Homo sapiens Zinc finger CCCH-type antiviral protein 1-like (ZC3HAV1L) (entries 1 to 238 of 477)

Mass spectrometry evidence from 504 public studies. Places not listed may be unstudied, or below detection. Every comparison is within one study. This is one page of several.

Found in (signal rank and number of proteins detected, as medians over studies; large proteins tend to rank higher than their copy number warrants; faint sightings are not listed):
- Huh7 cells (Homo sapiens with Poliovirus) | no. 160 of 1800 (1 study)
- colon goblet cells | no. 500 of 6800 (1 study)
- Merkel cell carcinoma xenograft tumor (Homo sapiens with Mus musculus) | no. 760 of 11000 (1 study)
- lentoid bodies | no. 840 of 8700 (1 study)
- colon organoids | no. 810 of 7500 (1 study)
- IMR-32 cells | no. 620 of 3200 (1 study)
- RD cells (Homo sapiens with Enterovirus A71) | no. 610 of 2600 (1 study)
- P12-ICHIKAWA cells | no. 710 of 3300 (1 study)
- A2780 cells | no. 990 of 6100 (4 studies, 510 to 2100)
- SK-N-BE(2)-C cells | no. 960 of 4700 (1 study)
- RCC4 cells | no. 1200 of 6300 (1 study)
- Huh7 cells (Homo sapiens with Zika virus) | no. 670 of 1800 (1 study)
- Ishikawa cells | no. 1200 of 5400 (2 studies, 600 to 1700)
- CCRF-CEM cells | no. 970 of 3600 (1 study)
- SU-DIPGXIII cells | no. 840 of 2600 (1 study)
- MD55A3 cells | no. 1500 of 7700 (1 study)
- ALL-SIL cells | no. 980 of 3300 (1 study)
- vertebra bone marrow | no. 1300 of 5400 (1 study)
- H1299 cells | no. 1300 of 5700 (2 studies, 820 to 1800)
- pelvis bone marrow | no. 1300 of 5500 (1 study)
- HK-2 cells (Homo sapiens with Severe acute respiratory syndrome coronavirus 2) | no. 1200 of 4300 (1 study)
- 143B cells | no. 1300 of 4500 (1 study)
- blood | no. 1100 of 3400 (1 study)
- Jurkat cells | no. 1400 of 5600 (19 studies, middle half 1300 to 1900)
- OV81.2 cells | no. 1700 of 7200 (1 study)
- IGROV1 cells | no. 1400 of 5200 (1 study)
- teratoma | no. 1200 of 3400 (1 study)
- B-ALL cells | no. 870 of 1800 (1 study)
- SaOS-2 cells | no. 1500 of 5400 (2 studies, 1400 to 1600)
- NB4 cells | no. 1700 of 6000 (1 study)
- Kasumi-1 cells | no. 1600 of 5200 (2 studies, 1200 to 2000)
- MO3.13 cells | no. 1200 of 3200 (1 study)
- RD cells | no. 2000 of 7700 (2 studies, 1800 to 2200)
- bone marrow mesenchymal stromal cells | no. 1800 of 5800 (1 study)
- prostate tumor orthograft (Homo sapiens with Mus musculus) | no. 1300 of 3000 (1 study)
- LOUCY cells | no. 1400 of 3600 (1 study)
- NCI-H23 cells | no. 1800 of 6100 (2 studies, 550 to 3100)
- Huh7 cells (Homo sapiens with Dengue virus) | no. 1000 of 1800 (1 study)
- NCI-H2030 cells | no. 1800 of 5600 (2 studies, 1700 to 2000)
- myoblasts | no. 1100 of 2000 (1 study)
- SK-MEL-239 cells | no. 1700 of 4700 (1 study)
- CD8+ T cells | no. 1300 of 2600 (1 study)
- WaGa cells (Homo sapiens with Merkel cell polyomavirus) | no. 1600 of 4200 (1 study)
- blood outgrowth endothelial cells | no. 2300 of 8300 (1 study)
- BE(2)-C cells | no. 1900 of 5400 (2 studies, 1800 to 2000)
- transplanted colon organoids | no. 1700 of 4700 (1 study)
- myotubes | no. 1200 of 2100 (1 study)
- SUP-T1 cells | no. 1300 of 2700 (2 studies, 1200 to 1500)
- RS4;11 cells | no. 1900 of 5800 (1 study)
- articular chondrocytes | no. 2200 of 7200 (1 study)
- PEER cells | no. 1500 of 3400 (1 study)
- HSB-2 cells | no. 1500 of 3300 (1 study)
- BLM cells | no. 2300 of 7700 (1 study)
- placenta barrier model | no. 2200 of 7000 (1 study)
- liver endothelial cells | no. 2400 of 8400 (1 study)
- iPSC-derived myoblasts | no. 2000 of 5700 (1 study)
- Caco-2 cells | no. 1900 of 5200 (5 studies, 1700 to 4200)
- HPB-ALL cells | no. 1500 of 3200 (1 study)
- limbal epithelial stem cells | no. 1700 of 4100 (1 study)
- NCI-H838 cells | no. 1500 of 3100 (1 study)
- blood platelets | no. 1600 of 3700 (2 studies, 1400 to 1800)
- platelets | no. 1500 of 3300 (4 studies, 1400 to 1800)
- VCaP cells | no. 2100 of 6300 (2 studies, 1800 to 2400)
- cardiac endothelial cells | no. 2500 of 8400 (1 study)
- SH-SY5Y cells | no. 2300 of 7100 (15 studies, middle half 1700 to 3200)
- imBMEP-A cells | no. 1600 of 3500 (1 study)
- T cells | no. 1700 of 3900 (2 studies, 820 to 2600)
- T-ALL cells | no. 2400 of 7500 (1 study)
- HEK293T cells | no. 2000 of 5300 (30 studies, middle half 1600 to 2500)
- HEK293 cells | no. 2400 of 7100 (16 studies, middle half 1700 to 2900)
- aortic endothelial cells | no. 2600 of 8600 (1 study)
- SK-N-SH cells (Homo sapiens with Severe acute respiratory syndrome coronavirus 2) | no. 1900 of 4600 (1 study)
- THP-1 cells | no. 2300 of 6100 (8 studies, middle half 1900 to 2800)
- lung | no. 2700 of 8800 (3 studies, 2300 to 5200)
- frontal lobe | no. 1600 of 3000 (1 study)
- midbrain organoids | no. 2300 of 6300 (1 study)
- WM239A cells | no. 2500 of 7200 (1 study)
- UPMD2 cells | no. 1700 of 3200 (1 study)
- cervical squamous cell carcinoma cells | no. 2300 of 6300 (1 study)
- paraganglioma | no. 1700 of 3500 (1 study)
- CD34+ hematopoietic stem/progenitor cells | no. 2500 of 7000 (1 study)
- COR-L24 cells | no. 2700 of 8500 (1 study)
- mobilized peripheral blood CD34+ cells | no. 2700 of 8300 (1 study)
- iPSC-derived cardioids | no. 2000 of 4600 (1 study)
- ACHN cells | no. 1700 of 3400 (1 study)
- PANC-1 cells | no. 2500 of 7200 (4 studies, 2000 to 3000)
- MKL-1 cells (Homo sapiens with Merkel cell polyomavirus) | no. 1900 of 3900 (1 study)
- Huh7 cells (Homo sapiens with SARS coronavirus) | no. 2400 of 6500 (1 study)
- SK-MEL-147 cells | no. 2700 of 8000 (1 study)
- SK-N-BE(2) cells | no. 2500 of 6600 (2 studies, 1900 to 3000)
- SIG-M5 cells | no. 2300 of 5800 (1 study)
- kidney organoids | no. 1900 of 3800 (2 studies, 1600 to 2200)
- LP-1 cells | no. 2800 of 8100 (1 study)
- PANC-1 and stellate cell co-culture | no. 1400 of 2200 (1 study)
- Huh7 cells | no. 2700 of 7400 (9 studies, middle half 2300 to 3600)
- SEM cells | no. 2800 of 8100 (1 study)
- NCH82 cells | no. 1600 of 2600 (1 study)
- brain endothelial cells | no. 2900 of 8500 (1 study)
- MIA PaCa-2 cells | no. 2400 of 6100 (7 studies, 1800 to 4200)
- TT cells | no. 2800 of 8100 (1 study)
- LN-18 cells | no. 1500 of 2300 (1 study)
- kidney endothelial cells | no. 2900 of 8500 (1 study)
- pancreatic cancer cells | no. 2400 of 5900 (2 studies, 760 to 4100)
- cardiac organoids | no. 2600 of 6600 (1 study)
- synovial fibroblasts | no. 2500 of 6000 (1 study)
- NCI-H1975 cells | no. 2900 of 7900 (1 study)
- WM-266-4 cells | no. 1600 of 2500 (1 study)
- ovarian tumor | no. 2800 of 7300 (3 studies, 1400 to 3000)
- RERF-LC-KJ cells | no. 1900 of 3300 (1 study)
- RPTEC/TERT1 cells | no. 2100 of 4000 (1 study)
- KURAMOCHI cells | no. 2300 of 5100 (1 study)
- cultured adipocytes | no. 2600 of 6000 (1 study)
- lung endothelial cells | no. 3000 of 8500 (1 study)
- LS1034 cells | no. 2900 of 7900 (1 study)
- 92-1 cells | no. 1800 of 2900 (1 study)
- KBM-7 cells | no. 2900 of 7500 (1 study)
- OVCAR-8 cells | no. 2700 of 6600 (1 study)
- MOLT-16 cells | no. 1900 of 3400 (1 study)
- H226 cells | no. 1900 of 3100 (1 study)
- Hep3B2.1-7 cells | no. 2700 of 6600 (1 study)
- Huh7 cells (Homo sapiens with MERS coronavirus) | no. 2800 of 6900 (1 study)
- colorectal cancer organoid cells | no. 2300 of 4700 (2 studies, 1800 to 2800)
- skull bone marrow | no. 2200 of 4300 (1 study)
- SK-MEL-28 cells | no. 3500 of 11000 (1 study)
- Ewing sarcoma cells | no. 2900 of 7300 (1 study)
- GP2d cells | no. 2800 of 6700 (1 study)
- induced neurons | no. 2700 of 6400 (3 studies, 1700 to 4000)
- HEL cells | no. 2600 of 5500 (1 study)
- SW480 and SW620 cells | no. 2100 of 3700 (1 study)
- cartilage chondrocytes | no. 1900 of 3100 (1 study)
- gingival fibroblasts (Homo sapiens with Human alphaherpesvirus 1) | no. 2500 of 5200 (1 study)
- skin fibroblasts | no. 2800 of 6400 (2 studies, 2500 to 3000)
- Caki-1 cells | no. 2000 of 3400 (1 study)
- A549 cells (Homo sapiens with Influenza A virus) | no. 2900 of 7100 (4 studies, 1400 to 4000)
- low-grade serous ovarian cancer cells | no. 2000 of 3400 (1 study)
- NALM-6 cells | no. 3200 of 8100 (1 study)
- UT-7 cells | no. 2700 of 5900 (1 study)
- HAP1 cells | no. 3000 of 7100 (10 studies, middle half 2700 to 3800)
- A-498 cells | no. 3100 of 7400 (1 study)
- NIH:OVCAR-3 cells | no. 2500 of 4900 (1 study)
- A549-ACE2 cells (Homo sapiens with Severe acute respiratory syndrome-related coronavirus) | no. 2700 of 5700 (1 study)
- brain organoids (Homo sapiens with Oropouche virus) | no. 2600 of 5200 (1 study)
- HEK293T cells (Homo sapiens with Severe acute respiratory syndrome coronavirus 2) | no. 2600 of 5200 (1 study)
- PeTa cells | no. 2200 of 3700 (1 study)
- nasal epithelium ALI culture | no. 2400 of 4300 (1 study)
- leukemic stem/progenitor cells | no. 3200 of 7800 (1 study)
- nasal epithelium ALI culture (Homo sapiens with Severe acute respiratory syndrome coronavirus 2) | no. 2400 of 4300 (1 study)
- A431 cells | no. 3200 of 7900 (1 study)
- 451Lu cells | no. 2300 of 4000 (1 study)
- A673 cells | no. 2800 of 5900 (2 studies, 1800 to 3800)
- SW620 cells | no. 2900 of 6500 (3 studies, 2000 to 3500)
- RKO cells | no. 2700 of 5600 (8 studies, middle half 1900 to 4300)
- MDA-MB-468 cells | no. 3800 of 11000 (1 study)
- HFF-1 cells | no. 3100 of 7200 (2 studies, 3000 to 3300)
- AML cells | no. 2800 of 5700 (3 studies, 2500 to 2800)
- A549-ACE2 cells | no. 2800 of 5700 (3 studies, 2700 to 3800)
- A549-ACE2 cells (Homo sapiens with Severe acute respiratory syndrome coronavirus 2) | no. 2800 of 5700 (3 studies, 2500 to 3600)
- endothelial colony forming cells | no. 3400 of 8300 (1 study)
- CD4+ T cells | no. 2700 of 5300 (2 studies, 1900 to 3500)
- stem cell-derived islets | no. 2500 of 4700 (1 study)
- placental villi | no. 2100 of 3200 (1 study)
- OCI-AML3 cells | no. 2400 of 4300 (3 studies, 1700 to 2900)
- OCI-AML5 cells | no. 2900 of 5900 (1 study)
- dermal fibroblasts | no. 3000 of 6200 (4 studies, 2500 to 3700)
- LX-2 cells | no. 3200 of 7300 (2 studies, 3100 to 3300)
- peripheral blood leukocytes | no. 2400 of 4100 (1 study)
- Huh7 xenograft tumor (Homo sapiens with Mus musculus) | no. 2500 of 4400 (1 study)
- neural progenitor cells | no. 2900 of 5700 (1 study)
- LS180 cells | no. 4000 of 11000 (1 study)
- A549 cells (Homo sapiens with Influenza B virus) | no. 2800 of 5300 (1 study)
- telencephalic organoids | no. 2900 of 5900 (1 study)
- A549 cells | no. 3100 of 6500 (18 studies, middle half 2800 to 3600)
- coronary artery endothelial cells | no. 2600 of 4800 (2 studies, 2400 to 2900)
- AC16 cells | no. 3100 of 6500 (2 studies, 2800 to 3400)
- SK-N-BE(2) cells (Homo sapiens with Human alphaherpesvirus 3) | no. 2900 of 5600 (1 study)
- cancer cell lines | no. 3200 of 6900 (2 studies, 2500 to 3900)
- HCCLM3 cells | no. 2900 of 5800 (1 study)
- hematopoietic stem cells | no. 2300 of 3500 (1 study)
- melanoma | no. 3300 of 7300 (3 studies, 3200 to 4000)
- JHOC-5 cells | no. 3200 of 6900 (2 studies, 2200 to 4200)
- pancreatic neuroendocrine neoplasm | no. 3300 of 7000 (1 study)
- HUVEC-CS cells | no. 3000 of 5900 (1 study)
- adrenal gland | no. 3100 of 6300 (1 study)
- SW480 cells | no. 3500 of 8200 (4 studies, 2200 to 3900)
- mesangial cells | no. 3200 of 6800 (1 study)
- ME-1 cells | no. 3000 of 5800 (1 study)
- MV4-11 cells | no. 3200 of 6700 (5 studies, 2500 to 5100)
- Caco-2 cells (Homo sapiens with Severe acute respiratory syndrome coronavirus 2) | no. 3000 of 5900 (2 studies, 1900 to 4200)
- lymphoma cell lines | no. 3800 of 9100 (1 study)
- thoracic aorta | no. 3300 of 6800 (1 study)
- HEL92.1.7 cells | no. 3000 of 5800 (1 study)
- MDA-MB-231 cells | no. 3100 of 5900 (16 studies, middle half 2700 to 3600)
- LM2 cells | no. 3400 of 7400 (1 study)
- SK-HEP-1 cells | no. 2400 of 3600 (1 study)
- KGN cells | no. 2400 of 3500 (1 study)
- MEL202 R625G-DEG cells | no. 3600 of 7900 (1 study)
- MOLT-4 cells | no. 3000 of 5600 (2 studies, 2500 to 3500)
- SiHa cells (Homo sapiens with Human papillomavirus type 16) | no. 2500 of 3900 (1 study)
- ERα-CALUX cells | no. 2800 of 4700 (1 study)
- UM-UC-3 cells | no. 2900 of 5200 (1 study)
- synovial membrane | no. 3400 of 7000 (1 study)
- HCT-15 cells | no. 3000 of 5400 (1 study)
- HL-60 cells | no. 3100 of 5700 (1 study)
- TIG-3 cells | no. 3400 of 6700 (1 study)
- HepG2 cells | no. 3500 of 7200 (15 studies, middle half 3100 to 3800)
- bronchial epithelial cells (Homo sapiens with Severe acute respiratory syndrome coronavirus 2) | no. 3000 of 5400 (1 study)
- pancreatic duct-like organoids | no. 3000 of 5200 (2 studies, 2000 to 3900)
- peripheral blood leukemia cells | no. 3200 of 5800 (1 study)
- GSC456 glioblastoma stem cells | no. 3500 of 7000 (1 study)
- right atrium | no. 3000 of 5200 (1 study)
- A549 cells (Homo sapiens with Severe acute respiratory syndrome coronavirus 2) | no. 2800 of 4500 (3 studies, 260 to 2800)
- THP-1 cells (Homo sapiens with Semliki Forest virus) | no. 3000 of 4900 (1 study)
- HFFF2 cells | no. 3400 of 6700 (1 study)
- SK-MEL-2 cells | no. 3800 of 8000 (1 study)
- T47D cells | no. 3500 of 6900 (1 study)
- iPSC-derived midbrain progenitor cells | no. 3400 of 6700 (1 study)
- left ventricle | no. 3500 of 6700 (2 studies, 3400 to 3500)
- EA.hy926 cells | no. 3800 of 7900 (2 studies, 2700 to 4800)
- SCC13 cells | no. 2800 of 4400 (1 study)
- MelJuSo cells | no. 3500 of 6700 (1 study)
- NBL-S cells | no. 2700 of 3900 (1 study)
- Huh7 cells (Homo sapiens with Severe acute respiratory syndrome coronavirus 2) | no. 3300 of 5900 (2 studies, 2700 to 3900)
- ML-2 cells | no. 3300 of 5800 (1 study)
- iPSC-derived cardiomyocytes | no. 3500 of 6500 (3 studies, 1800 to 6800)
- SW1990 cells | no. 3600 of 7000 (1 study)
- SK-OV-3 cells | no. 3000 of 4800 (3 studies, 510 to 3100)
- bladder cancer cell lines | no. 3000 of 4900 (1 study)
- skin | no. 2800 of 4100 (2 studies, 2000 to 3600)
- A549 cells (Homo sapiens with Simian adenovirus Y25 with Severe acute respiratory syndrome coronavirus 2) | no. 3500 of 6400 (1 study)
- OCI-AML2 cells | no. 3200 of 5200 (2 studies, 3000 to 3300)
- RH36 cells | no. 2900 of 4300 (1 study)
- OVCAR-3 cells | no. 4100 of 8700 (2 studies, 3400 to 4800)
- BT-474 cells | no. 3900 of 8000 (2 studies, 2700 to 5200)
- HepAD38 cells | no. 2900 of 4400 (1 study)
- lung microvascular endothelial cells | no. 3000 of 4600 (1 study)
- HUVEC | no. 4100 of 8500 (3 studies, 2100 to 4200)
- Ewing sarcoma xenograft tumors (Homo sapiens with Mus musculus) | no. 3300 of 5600 (1 study)
- H441 cells | no. 3900 of 7700 (2 studies, 3000 to 4800)